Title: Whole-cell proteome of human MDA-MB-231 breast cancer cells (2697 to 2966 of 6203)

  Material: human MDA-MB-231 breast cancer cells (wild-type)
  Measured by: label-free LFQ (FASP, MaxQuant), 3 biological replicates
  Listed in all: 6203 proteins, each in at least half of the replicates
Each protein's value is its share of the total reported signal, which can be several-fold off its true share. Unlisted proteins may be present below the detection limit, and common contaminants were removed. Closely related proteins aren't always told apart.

  GPX8, Probable glutathione peroxidase 8 [Q8TED1] [26 ppm]
  SLFN5, Schlafen family member 5 [Q08AF3] [26 ppm]
  MRPL27, Large ribosomal subunit protein bL27m [Q9P0M9] [26 ppm]
  MRPL53, Large ribosomal subunit protein mL53 [Q96EL3] [26 ppm]
  PSMB10, Proteasome subunit beta type-10 [P40306] [26 ppm]
  NFU1, NFU1 iron-sulfur cluster scaffold homolog, mitochondrial [Q9UMS0] [26 ppm]
  SMARCE1, SWI/SNF-related matrix-associated actin-dependent regulator of chromatin subfamily E member 1 [Q969G3] [26 ppm]
  GLG1, Golgi apparatus protein 1 [Q92896] [26 ppm]
  NKRF, NF-kappa-B-repressing factor [O15226] [26 ppm]
  APIP, Methylthioribulose-1-phosphate dehydratase [Q96GX9] [26 ppm]
  ITPRID2, Protein ITPRID2 [P28290] [26 ppm]
  NUSAP1, Nucleolar and spindle-associated protein 1 [Q9BXS6] [26 ppm]
  IFNGR1, Interferon gamma receptor 1 [P15260] [26 ppm]
  EXOSC3, Exosome complex component RRP40 [Q9NQT5] [26 ppm]
  PEF1, Peflin [Q9UBV8] [26 ppm]
  EFL1, Elongation factor-like GTPase 1 [Q7Z2Z2] [26 ppm]
  BUB1, Mitotic checkpoint serine/threonine-protein kinase BUB1 [O43683] [26 ppm]
  SPECC1, Cytospin-B [Q5M775] [26 ppm]
  PPP2CA, Serine/threonine-protein phosphatase 2A catalytic subunit alpha isoform [P67775] [26 ppm]
  ENPP4, Bis(5'-adenosyl)-triphosphatase ENPP4 [Q9Y6X5] [26 ppm]
  VAMP7, Vesicle-associated membrane protein 7 [P51809] [26 ppm]
  UFC1, Ubiquitin-fold modifier-conjugating enzyme 1 [Q9Y3C8] [26 ppm]
  NRBP1, Nuclear receptor-binding protein [Q9UHY1] [26 ppm]
  STPG2, Sperm-tail PG-rich repeat-containing protein 2 [Q8N412] [26 ppm, found in 2 of 3]
  PBXIP1, Pre-B-cell leukemia transcription factor-interacting protein 1 [Q96AQ6] [26 ppm]
  PAK4, Serine/threonine-protein kinase PAK 4 [O96013] [26 ppm]
  BUD31, Protein BUD31 homolog [P41223] [26 ppm]
  LAMTOR1, Ragulator complex protein LAMTOR1 [Q6IAA8] [26 ppm]
  SDHC, Succinate dehydrogenase cytochrome b560 subunit, mitochondrial [Q99643] [26 ppm]
  QTRT1, Queuine tRNA-ribosyltransferase catalytic subunit 1 [Q9BXR0] [26 ppm]
  TRIM33, E3 ubiquitin-protein ligase TRIM33 [Q9UPN9] [26 ppm]
  TBC1D2, TBC1 domain family member 2A [Q9BYX2] [26 ppm]
  HDAC6, Protein deacetylase HDAC6 [Q9UBN7] [26 ppm]
  KGD4, Alpha-ketoglutarate dehydrogenase component 4 [P82909] [26 ppm]
  FIP1L1, Pre-mRNA 3'-end-processing factor FIP1 [Q6UN15] [25 ppm]
  UCK2, Uridine-cytidine kinase 2 [Q9BZX2] [25 ppm]
  FNTA, Protein farnesyltransferase/geranylgeranyltransferase type-1 subunit alpha [P49354] [25 ppm]
  SLC44A1, Choline transporter-like protein 1 [Q8WWI5] [25 ppm]
  VPS11, Vacuolar protein sorting-associated protein 11 homolog [Q9H270] [25 ppm]
  HTATSF1, 17S U2 SnRNP complex component HTATSF1 [O43719] [25 ppm]
  ADD1, Alpha-adducin [P35611] [25 ppm]
  RABGGTB, Geranylgeranyl transferase type-2 subunit beta [P53611] [25 ppm]
  ZC3HAV1L, Zinc finger CCCH-type antiviral protein 1-like [Q96H79] [25 ppm]
  MRPL14, Large ribosomal subunit protein uL14m [Q6P1L8] [25 ppm]
  BCL2L1, Bcl-2-like protein 1 [Q07817] [25 ppm]
  RNF214, RING finger protein 214 [Q8ND24] [25 ppm]
  CBL, E3 ubiquitin-protein ligase CBL [P22681] [25 ppm]
  XAB2, Pre-mRNA-splicing factor SYF1 [Q9HCS7] [25 ppm]
  SMARCC2, SWI/SNF complex subunit SMARCC2 [Q8TAQ2] [25 ppm]
  ARHGEF18, Rho guanine nucleotide exchange factor 18 [Q6ZSZ5] [25 ppm]
  TSC22D4, TSC22 domain family protein 4 [Q9Y3Q8] [25 ppm]
  GOLGA5, Golgin subfamily A member 5 [Q8TBA6] [25 ppm]
  RPP30, Ribonuclease P protein subunit p30 [P78346] [25 ppm]
  NME1, Nucleoside diphosphate kinase A [P15531] [25 ppm]
  NDUFA12, NADH dehydrogenase [ubiquinone] 1 alpha subcomplex subunit 12 [Q9UI09] [25 ppm]
  TACC1, Transforming acidic coiled-coil-containing protein 1 [O75410] [25 ppm]
  LEMD3, Inner nuclear membrane protein Man1 [Q9Y2U8] [25 ppm]
  GPAA1, GPI-anchor transamidase component GPAA1 [O43292] [25 ppm]
  ACOT2, Acyl-coenzyme A thioesterase 2, mitochondrial [P49753] [25 ppm]
  SNTB2, Beta-2-syntrophin [Q13425] [25 ppm]
  YTHDC2, 3'-5' RNA helicase YTHDC2 [Q9H6S0] [25 ppm]
  UBR2, E3 ubiquitin-protein ligase UBR2 [Q8IWV8] [25 ppm]
  FOXRED1, FAD-dependent oxidoreductase domain-containing protein 1 [Q96CU9] [25 ppm]
  IFIT5, Interferon-induced protein with tetratricopeptide repeats 5 [Q13325] [25 ppm]
  CAVIN2, Caveolae-associated protein 2 [O95810] [25 ppm]
  TIMP1, Metalloproteinase inhibitor 1 [P01033] [25 ppm]
  ALDH3A2, Aldehyde dehydrogenase family 3 member A2 [P51648] [25 ppm]
  NUDCD3, NudC domain-containing protein 3 [Q8IVD9] [25 ppm]
  CDC73, Parafibromin [Q6P1J9] [25 ppm]
  REPS1, RalBP1-associated Eps domain-containing protein 1 [Q96D71] [25 ppm]
  MFSD10, Major facilitator superfamily domain-containing protein 10 [Q14728] [25 ppm]
  QRICH1, Transcriptional regulator QRICH1 [Q2TAL8] [25 ppm]
  MGAT1, Alpha-1,3-mannosyl-glycoprotein 2-beta-N-acetylglucosaminyltransferase [P26572] [25 ppm]
  RFC2, Replication factor C subunit 2 [P35250] [25 ppm]
  DIAPH2, Protein diaphanous homolog 2 [O60879] [25 ppm]
  TOM1L2, TOM1-like protein 2 [Q6ZVM7] [25 ppm]
  WAPL, Wings apart-like protein homolog [Q7Z5K2] [25 ppm]
  LAMC1, Laminin subunit gamma-1 [P11047] [25 ppm]
  PHAX, Phosphorylated adapter RNA export protein [Q9H814] [25 ppm]
  SNX27, Sorting nexin-27 [Q96L92] [25 ppm]
  RP2, Protein XRP2 [O75695] [25 ppm]
  BRCC3, Lys-63-specific deubiquitinase BRCC36 [P46736] [25 ppm]
  RPL39P5/RPL39, Putative ribosomal protein eL39-like 5 [Q59GN2] [25 ppm]
  NDUFA2, NADH dehydrogenase [ubiquinone] 1 alpha subcomplex subunit 2 [O43678] [25 ppm]
  ATP13A1, Endoplasmic reticulum transmembrane helix translocase [Q9HD20] [25 ppm]
  GMPR2, GMP reductase 2 [Q9P2T1] [25 ppm]
  LSM14A, Protein LSM14 homolog A [Q8ND56] [24 ppm]
  CEP43, Centrosomal protein 43 [O95684] [24 ppm]
  IMP3, U3 small nucleolar ribonucleoprotein protein IMP3 [Q9NV31] [24 ppm]
  NMD3, 60S ribosomal export protein NMD3 [Q96D46] [24 ppm]
  UBE2Q1, Ubiquitin-conjugating enzyme E2 Q1 [Q7Z7E8] [24 ppm]
  TPRKB, EKC/KEOPS complex subunit TPRKB [Q9Y3C4] [24 ppm]
  ANAPC5, Anaphase-promoting complex subunit 5 [Q9UJX4] [24 ppm]
  UQCR10, Cytochrome b-c1 complex subunit 9 [Q9UDW1] [24 ppm]
  PDK1, [Pyruvate dehydrogenase (acetyl-transferring)] kinase isozyme 1, mitochondrial [Q15118] [24 ppm]
  CWC22, Pre-mRNA-splicing factor CWC22 homolog [Q9HCG8] [24 ppm]
  TOMM6, Mitochondrial import receptor subunit TOM6 homolog [Q96B49] [24 ppm]
  AQR, RNA helicase aquarius [O60306] [24 ppm]
  MPDU1, Mannose-P-dolichol utilization defect 1 protein [O75352] [24 ppm]
  SMNDC1, Survival of motor neuron-related-splicing factor 30 [O75940] [24 ppm]
  SYVN1, E3 ubiquitin-protein ligase synoviolin [Q86TM6] [24 ppm]
  LYPLA1, Acyl-protein thioesterase 1 [O75608] [24 ppm]
  ERI3, ERI1 exoribonuclease 3 [O43414] [24 ppm]
  ITM2B, Integral membrane protein 2B [Q9Y287] [24 ppm]
  CKAP2L, Cytoskeleton-associated protein 2-like [Q8IYA6] [24 ppm]
  TRIR, Telomerase RNA component interacting RNase [Q9BQ61] [24 ppm]
  SGPP1, Sphingosine-1-phosphate phosphatase 1 [Q9BX95] [24 ppm]
  EFR3A, Protein EFR3 homolog A [Q14156] [24 ppm]
  HDDC2, 5'-deoxynucleotidase HDDC2 [Q7Z4H3] [24 ppm]
  POLR1E, DNA-directed RNA polymerase I subunit RPA49 [Q9GZS1] [24 ppm]
  ACSS2, Acetyl-coenzyme A synthetase, cytoplasmic [Q9NR19] [24 ppm]
  AFG2A, ATPase family gene 2 protein homolog A [Q8NB90] [24 ppm]
  SPC24, Kinetochore protein Spc24 [K7EJH0] [24 ppm]
  ATG5, Autophagy protein 5 [Q9H1Y0] [24 ppm]
  TAX1BP1, Tax1-binding protein 1 [Q86VP1] [24 ppm]
  WDR11, WD repeat-containing protein 11 [Q9BZH6] [24 ppm]
  HECTD4, Probable E3 ubiquitin-protein ligase HECTD4 [Q9Y4D8] [24 ppm]
  YIPF4, Protein YIPF4 [Q9BSR8] [24 ppm]
  ACP1, Low molecular weight phosphotyrosine protein phosphatase [P24666] [24 ppm]
  MYH14, Myosin-14 [Q7Z406] [24 ppm]
  ARFGAP3, ADP-ribosylation factor GTPase-activating protein 3 [Q9NP61] [24 ppm]
  PIP4K2B, Phosphatidylinositol 5-phosphate 4-kinase type-2 beta [P78356] [24 ppm]
  SNAP29, Synaptosomal-associated protein 29 [O95721] [24 ppm]
  TRIOBP, TRIO and F-actin-binding protein [Q9H2D6] [24 ppm]
  ARHGAP12, Rho GTPase-activating protein 12 [Q8IWW6] [24 ppm]
  DIDO1, Death-inducer obliterator 1 [Q9BTC0] [24 ppm]
  PRXL2A, Peroxiredoxin-like 2A [Q9BRX8] [24 ppm]
  TBC1D17, TBC1 domain family member 17 [Q9HA65] [24 ppm]
  SF3B5, Splicing factor 3B subunit 5 [Q9BWJ5] [24 ppm]
  IFT25, Intraflagellar transport protein 25 homolog [Q9Y547] [24 ppm]
  MYEF2, Myelin expression factor 2 [Q9P2K5] [24 ppm]
  SLC29A1, Equilibrative nucleoside transporter 1 [Q99808] [24 ppm]
  NDUFV3, NADH dehydrogenase [ubiquinone] flavoprotein 3, mitochondrial [P56181] [24 ppm]
  VCPIP1, Deubiquitinating protein VCPIP1 [Q96JH7] [24 ppm]
  NUBP2, Cytosolic Fe-S cluster assembly factor NUBP2 [Q9Y5Y2] [23 ppm]
  ESF1, ESF1 homolog [Q9H501] [23 ppm]
  LSM12, Protein LSM12 [Q3MHD2] [23 ppm]
  COL13A1, Collagen alpha-1(XIII) chain [E7EX21] [23 ppm]
  MRPL16, Large ribosomal subunit protein uL16m [Q9NX20] [23 ppm]
  RWDD1, RWD domain-containing protein 1 [Q9H446] [23 ppm]
  STRN4, Striatin-4 [Q9NRL3] [23 ppm]
  CCS, Copper chaperone for superoxide dismutase [O14618] [23 ppm]
  MTX1, Metaxin-1 [Q13505] [23 ppm]
  AASDHPPT, L-aminoadipate-semialdehyde dehydrogenase-phosphopantetheinyl transferase [Q9NRN7] [23 ppm]
  MPI, Mannose-6-phosphate isomerase [P34949] [23 ppm]
  UBE3A, Ubiquitin-protein ligase E3A [Q05086] [23 ppm]
  MTMR12, Myotubularin-related protein 12 [Q9C0I1] [23 ppm]
  THUMPD3, tRNA (guanine(6)-N(2))-methyltransferase THUMP3 [Q9BV44] [23 ppm]
  YES1, Tyrosine-protein kinase Yes [P07947] [23 ppm]
  GUF1, Translation factor GUF1, mitochondrial [Q8N442] [23 ppm]
  EMC7, Endoplasmic reticulum membrane protein complex subunit 7 [Q9NPA0] [23 ppm]
  HSPA14, Heat shock 70 kDa protein 14 [Q0VDF9] [23 ppm]
  PPFIBP1, Liprin-beta-1 [Q86W92] [23 ppm]
  TRAPPC3, Trafficking protein particle complex subunit 3 [O43617] [23 ppm]
  DIAPH3, Protein diaphanous homolog 3 [Q9NSV4] [23 ppm]
  TSSC4, U5 small nuclear ribonucleoprotein TSSC4 [Q9Y5U2] [23 ppm]
  OS9, Protein OS-9 [Q13438] [23 ppm]
  MOSPD2, Motile sperm domain-containing protein 2 [Q8NHP6] [23 ppm]
  MRPS35, Small ribosomal subunit protein mS35 [P82673] [23 ppm]
  NGFR, Tumor necrosis factor receptor superfamily member 16 [P08138] [23 ppm]
  GIGYF2, GRB10-interacting GYF protein 2 [Q6Y7W6] [23 ppm]
  ACTR10, Actin-related protein 10 [Q9NZ32] [23 ppm]
  MET, Hepatocyte growth factor receptor [P08581] [23 ppm]
  CMBL, Carboxymethylenebutenolidase homolog [Q96DG6] [23 ppm]
  CNOT2, CCR4-NOT transcription complex subunit 2 [Q9NZN8] [23 ppm]
  HS2ST1, Heparan sulfate 2-O-sulfotransferase 1 [Q7LGA3] [23 ppm]
  TGFBR1, TGF-beta receptor type-1 [P36897] [23 ppm]
  GOLPH3, Golgi phosphoprotein 3 [Q9H4A6] [23 ppm]
  CNOT9, CCR4-NOT transcription complex subunit 9 [Q92600] [23 ppm]
  DCUN1D5, DCN1-like protein 5 [Q9BTE7] [23 ppm]
  NUDT2, Bis(5'-nucleosyl)-tetraphosphatase [asymmetrical] [P50583] [23 ppm]
  USP19, Ubiquitin carboxyl-terminal hydrolase 19 [O94966] [23 ppm]
  TM9SF1, Transmembrane 9 superfamily member 1 [O15321] [23 ppm]
  CYP51A1, Lanosterol 14-alpha demethylase [Q16850] [23 ppm]
  ACOT13, Acyl-coenzyme A thioesterase 13 [Q9NPJ3] [23 ppm]
  F8W031, DUF3456 domain-containing protein [23 ppm]
  EPM2AIP1, EPM2A-interacting protein 1 [Q7L775] [23 ppm]
  NMT2, Glycylpeptide N-tetradecanoyltransferase 2 [O60551] [23 ppm]
  DIMT1, Dimethyladenosine transferase [Q9UNQ2] [23 ppm]
  MT-CO3, Cytochrome c oxidase subunit 3 [P00414] [23 ppm]
  TGFBR2, TGF-beta receptor type-2 [P37173] [22 ppm]
  WIPF2, WAS/WASL-interacting protein family member 2 [Q8TF74] [22 ppm]
  CROCC, Rootletin [Q5TZA2] [22 ppm]
  GOSR1, Golgi SNAP receptor complex member 1 [O95249] [22 ppm]
  PCID2, PCI domain-containing protein 2 [Q5JVF3] [22 ppm]
  ADNP, Activity-dependent neuroprotector homeobox protein [Q9H2P0] [22 ppm]
  NRM, Nurim [Q8IXM6] [22 ppm]
  CLIC3, Chloride intracellular channel protein 3 [O95833] [22 ppm]
  MON2, Protein MON2 homolog [Q7Z3U7] [22 ppm]
  DVL2, Segment polarity protein dishevelled homolog DVL-2 [O14641] [22 ppm]
  KPNA1, Importin subunit alpha-5 [P52294] [22 ppm]
  LRRC40, Leucine-rich repeat-containing protein 40 [Q9H9A6] [22 ppm]
  PHF5A, PHD finger-like domain-containing protein 5A [Q7RTV0] [22 ppm]
  PKNOX1, Homeobox protein PKNOX1 [P55347] [22 ppm]
  WNK1, Serine/threonine-protein kinase WNK1 [Q9H4A3] [22 ppm]
  MRPL19, Large ribosomal subunit protein bL19m [P49406] [22 ppm]
  OSBPL9, Oxysterol-binding protein-related protein 9 [Q96SU4] [22 ppm]
  SH3BGRL, Adapter SH3BGRL [O75368] [22 ppm]
  UBL5, Ubiquitin-like protein 5 [Q9BZL1] [22 ppm]
  CHUK, Inhibitor of nuclear factor kappa-B kinase subunit alpha [O15111] [22 ppm]
  PHKG2, Phosphorylase b kinase gamma catalytic chain, liver/testis isoform [P15735] [22 ppm]
  CDC23, Cell division cycle protein 23 homolog [Q9UJX2] [22 ppm]
  TOR1A, Torsin-1A [O14656] [22 ppm]
  DUSP12, Dual specificity protein phosphatase 12 [Q9UNI6] [22 ppm]
  SERINC1, Serine incorporator 1 [Q9NRX5] [22 ppm]
  QDPR, Dihydropteridine reductase [P09417] [22 ppm]
  EHBP1L1, EH domain-binding protein 1-like protein 1 [Q8N3D4] [22 ppm]
  EPDR1, Mammalian ependymin-related protein 1 [Q9UM22] [22 ppm]
  PPIE, Peptidyl-prolyl cis-trans isomerase E [Q9UNP9] [22 ppm]
  IGFBP7, Insulin-like growth factor-binding protein 7 [Q16270] [22 ppm]
  MRPS26, Small ribosomal subunit protein mS26 [Q9BYN8] [22 ppm]
  RNASEH2A, Ribonuclease H2 subunit A [O75792] [22 ppm]
  ACTBL2, Beta-actin-like protein 2 [Q562R1] [22 ppm]
  SORT1, Sortilin [Q99523] [22 ppm]
  UPF2, Regulator of nonsense transcripts 2 [Q9HAU5] [22 ppm]
  ATG16L1, Autophagy-related protein 16-1 [Q676U5] [22 ppm]
  CCDC88A, Girdin [Q3V6T2] [22 ppm]
  PIGT, GPI-anchor transamidase component PIGT [Q969N2] [22 ppm]
  PFKM, ATP-dependent 6-phosphofructokinase, muscle type [P08237] [22 ppm]
  SREK1, Splicing regulatory glutamine/lysine-rich protein 1 [Q8WXA9] [22 ppm]
  TMTC3, Protein O-mannosyl-transferase TMTC3 [Q6ZXV5] [22 ppm]
  KRAS, GTPase KRas [P01116] [22 ppm]
  PHLDB2, Pleckstrin homology-like domain family B member 2 [Q86SQ0] [22 ppm]
  POM121C, Nuclear envelope pore membrane protein POM 121C [A8CG34] [22 ppm]
  DERA, Deoxyribose-phosphate aldolase [Q9Y315] [22 ppm]
  NACC1, Nucleus accumbens-associated protein 1 [Q96RE7] [22 ppm]
  OGFOD1, Prolyl 3-hydroxylase OGFOD1 [Q8N543] [22 ppm]
  PUM2, Pumilio homolog 2 [Q8TB72] [22 ppm]
  DCXR, L-xylulose reductase [Q7Z4W1] [22 ppm]
  EPPK1, Epiplakin [P58107] [22 ppm]
  RAB23, Ras-related protein Rab-23 [Q9ULC3] [22 ppm]
  VPS18, Vacuolar protein sorting-associated protein 18 homolog [Q9P253] [22 ppm]
  INTS3, Integrator complex subunit 3 [Q68E01] [22 ppm]
  NAA20, N-alpha-acetyltransferase 20 [P61599] [22 ppm]
  YME1L1, ATP-dependent zinc metalloprotease YME1L1 [Q96TA2] [22 ppm]
  GTF2H4, General transcription factor IIH subunit 4 [Q92759] [22 ppm]
  YTHDC1, YTH domain-containing protein 1 [Q96MU7] [22 ppm]
  CDK7, Cyclin-dependent kinase 7 [P50613] [22 ppm]
  RNMT, mRNA cap guanine-N(7) methyltransferase [O43148] [22 ppm]
  KIAA1217, Sickle tail protein homolog [Q5T5P2] [21 ppm]
  BRD2, Bromodomain-containing protein 2 [P25440] [21 ppm]
  RRP8, Ribosomal RNA-processing protein 8 [O43159] [21 ppm]
  PPP1R8, Nuclear inhibitor of protein phosphatase 1 [Q12972] [21 ppm]
  ABHD12, Lysophosphatidylserine lipase ABHD12 [Q8N2K0] [21 ppm]
  NEK7, Serine/threonine-protein kinase Nek7 [Q8TDX7] [21 ppm]
  DRC1, Dynein regulatory complex protein 1 [Q96MC2] [21 ppm]
  TRMT1, tRNA (guanine(26)-N(2))-dimethyltransferase [Q9NXH9] [21 ppm]
  TUBB2A, Tubulin beta-2A chain [Q13885] [21 ppm]
  ERGIC3, Endoplasmic reticulum-Golgi intermediate compartment protein 3 [Q9Y282] [21 ppm]
  VPS16, Vacuolar protein sorting-associated protein 16 homolog [Q9H269] [21 ppm]
  TYMP, Thymidine phosphorylase [P19971] [21 ppm]
  CARMIL1, F-actin-uncapping protein LRRC16A [Q5VZK9] [21 ppm]
  DRAP1, Dr1-associated corepressor [Q14919] [21 ppm]
  PGP, Glycerol-3-phosphate phosphatase [A6NDG6] [21 ppm]
  CLN6, Ceroid-lipofuscinosis neuronal protein 6 [Q9NWW5] [21 ppm]
  GPHN, Gephyrin [Q9NQX3] [21 ppm]
  CLPB, Mitochondrial disaggregase [Q9H078] [21 ppm]
  GTPBP10, GTP-binding protein 10 [A4D1E9] [21 ppm]
  TSFM, Elongation factor Ts, mitochondrial [P43897] [21 ppm]
  TMA16, Translation machinery-associated protein 16 [Q96EY4] [21 ppm]
  RB1, Retinoblastoma-associated protein [P06400] [21 ppm]
  OSMR, Oncostatin-M-specific receptor subunit beta [Q99650] [21 ppm]
  TRMT5, tRNA (guanine(37)-N(1))-methyltransferase [Q32P41] [21 ppm]
  TXNIP, Thioredoxin-interacting protein [Q9H3M7] [21 ppm]
  ERLEC1, Endoplasmic reticulum lectin 1 [Q96DZ1] [21 ppm]
  MRPL2, Large ribosomal subunit protein uL2m [Q5T653] [21 ppm]
  PTP4A2/PTP4A1, Protein tyrosine phosphatase type IVA 2 [Q12974] [21 ppm]
  EMC10, ER membrane protein complex subunit 10 [Q5UCC4] [21 ppm]
  MIA3, Transport and Golgi organization protein 1 homolog [Q5JRA6] [21 ppm]
  CRLF3, Cytokine receptor-like factor 3 [Q8IUI8] [21 ppm]